## Drosophila melanogaster CG6994 – ATP-dependent RNA helicase [Q8SY39]

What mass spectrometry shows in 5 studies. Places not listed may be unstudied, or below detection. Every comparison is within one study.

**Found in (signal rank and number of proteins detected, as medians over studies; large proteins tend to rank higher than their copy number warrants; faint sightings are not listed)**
S2R+ cells  no. 2800 of 4300 (1 study)

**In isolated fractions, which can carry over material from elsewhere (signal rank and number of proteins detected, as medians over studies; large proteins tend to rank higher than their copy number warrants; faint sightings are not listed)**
L2-4 cells, final pellet  no. 17 of 3300 (1 study)
L2-4 cells, chromatin  no. 20 of 3400 (1 study)
L2-4 cells, soluble nuclear extract  no. 99 of 3800 (1 study)
L2-4 cells, membranes  no. 220 of 3900 (1 study)
Kc167 cells, nucleus  no. 230 of 3600 (1 study)
embryo, nuclear matrix  no. 310 of 1300 (1 study)

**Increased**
Drosophila S2R+ cells | Fl(2)d knockdown vs lacZ control knockdown | 2.5-fold (n=4)

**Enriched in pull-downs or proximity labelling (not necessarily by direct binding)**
anti-GFP pull-downs from ovaries of transgenic Drosophila melanogaster flies | Vasa-GFP pull-down vs GFP alone | quantified only in Vasa (n=3)